**ABCD2 (ATP-binding cassette sub-family D member 2) in Homo sapiens**

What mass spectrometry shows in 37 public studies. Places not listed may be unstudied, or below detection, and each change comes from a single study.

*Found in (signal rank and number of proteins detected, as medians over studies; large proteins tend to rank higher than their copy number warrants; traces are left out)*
• adipocytes  #1400 of 3700 (2 studies, 1100 to 1800)
• CD8+ CAR-T cells  #1900 of 6400 (1 study)
• cultured adipocytes  #2200 of 6000 (1 study)
• T cells  #2100 of 5100 (1 study)
• OPM-2 cells  #2700 of 8100 (1 study)
• prefrontal cortex  #2800 of 8500 (1 study)
• BeWo b30 cells  #2000 of 4000 (1 study)
• entorhinal cortex  #2400 of 4800 (1 study)
• SW620 cells  #3100 of 7200 (1 study)
• NCI-H2030 cells  #3300 of 7900 (1 study)
• CA1 region of hippocampus  #2700 of 5300 (1 study)
• embryoid bodies  #2800 of 4700 (1 study)
• white matter  #3500 of 6900 (1 study)
• BE(2)-C cells  #3600 of 7400 (1 study)
• right atrium  #3100 of 5200 (2 studies, 2700 to 3500)
• myotubes  #3000 of 4800 (1 study)
• HepG2 cells  #3900 of 7700 (2 studies, 3800 to 3900)
• SH-SY5Y cells  #3900 of 7000 (4 studies, 3300 to 4900)
• perirhinal cortex  #3300 of 4900 (1 study)
• hippocampus  #3500 of 5300 (1 study)
• CD4+ CAR-T cells  #3400 of 5100 (1 study)
• temporal cortex  #3600 of 5300 (1 study)
• peripheral blood mononuclear cells  #4100 of 6600 (1 study)
• left atrium  #3700 of 5300 (1 study)
• MAST109 cells  #5100 of 8700 (1 study)

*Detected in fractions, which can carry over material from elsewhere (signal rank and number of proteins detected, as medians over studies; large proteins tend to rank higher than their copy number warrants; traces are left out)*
• adipocytes, mitochondria  #460 of 2000 (1 study)

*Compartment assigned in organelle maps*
• peroxisome  liver

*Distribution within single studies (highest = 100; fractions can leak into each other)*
• CCRF-SB cells 100, Kasumi-10 cells 100, COG-LL-356h cells 85, HAL-01 cells 73, down to COG-LL-394h cells 11
• adipocytes 100, white adipose tissue 73, stromal vascular fraction 25
• NCI-H2030 cells 100

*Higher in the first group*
• 10-week cortical organoids differentiated from human induced pluripotent stem cells vs human induced pluripotent stem cells (UCLiOO017-A-1 line); cortical organoids (IDMA medium) vs undifferentiated iPSCs: quantified only in IDMA organoid (n=3)
• 10-week cortical organoids differentiated from human induced pluripotent stem cells vs human induced pluripotent stem cells (UCLiOO017-A-1 line); cortical organoids (BrainPhys medium) vs undifferentiated iPSCs: quantified only in BrainPhys organoid (n=3)
• adipocytes differentiated in culture from stromal vascular fraction cells of human subcutaneous adipose tissue; rosiglitazone vs solvent control: 6.2-fold (n=7)
• H9 human embryonic stem cells differentiating into induced neurons by NGN2 induction; day 1 vs day 0 of neuronal differentiation: 4.4-fold (n=2)
• H9 human embryonic stem cells differentiating into induced neurons by NGN2 induction; day 2 vs day 0 of neuronal differentiation: 15-fold (n=2)
• H9 human embryonic stem cells differentiating into induced neurons by NGN2 induction; day 4 vs day 0 of neuronal differentiation: 11-fold (n=2)
• H9 human embryonic stem cells differentiating into induced neurons by NGN2 induction; day 6 vs day 0 of neuronal differentiation: 12-fold (n=2); this study has 7 more such comparisons
• human iPSC-derived cells carrying doxycycline-inducible NGN2, cultured feeder-free; day 7 of neuronal induction vs undifferentiated iPSCs: quantified only in Day 7 neurons (n=3)
• human iPSC-derived cells carrying doxycycline-inducible NGN2, cultured feeder-free; day 14 of neuronal induction vs undifferentiated iPSCs: quantified only in Day 14 neurons (n=3)
• human KOLF2.1J iPSCs differentiated into neurons in culture; day 3 of neuronal differentiation vs undifferentiated iPSCs: quantified only in day 3 (n=5)
• in vitro differentiated human SGBS adipocytes; 10 µM TCBPS vs DMSO (8 days): 1.5-fold (n=4)
• human SH-SY5Y neuroblastoma cells; retinoic acid then retinoic acid plus TPA in 10% FBS for 6 days vs undifferentiated: 2.1-fold (n=3)
• human SW620 colorectal adenocarcinoma cells; Pladienolide B (1.5 nM, 48 h) vs untreated: 1.4-fold (n=3)
• tissue-engineered human veins; reconditioning with whole blood vs decellularized: 1.6-fold (n=15)

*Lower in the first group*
• primary human myotubes differentiated in culture from skeletal muscle myoblasts in serum-free medium; day 10 vs day 1 of differentiation, without IGF1: 2-fold (n=4)
• in vitro differentiated human SGBS adipocytes; 10 µM TBBPA vs DMSO (8 days): 4.8-fold (n=4)
• in vitro differentiated human SGBS adipocytes; 10 µM TCBPA vs DMSO (8 days): 3.8-fold (n=4)
• human SH-SY5Y neuroblastoma cells; differentiated vs undifferentiated, wild type: 3.1-fold (n=3)

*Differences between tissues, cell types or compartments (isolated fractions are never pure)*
• Homo sapiens; primary adipocytes vs stromal vascular fraction: 3.9-fold higher (n=7)
• Homo sapiens CD4+ T cells; membrane/organelle fraction vs cytosol, resting cells: 4.3-fold higher (n=3)
• Homo sapiens; whole adipose tissue vs stromal vascular fraction: 3.1-fold higher (n=7)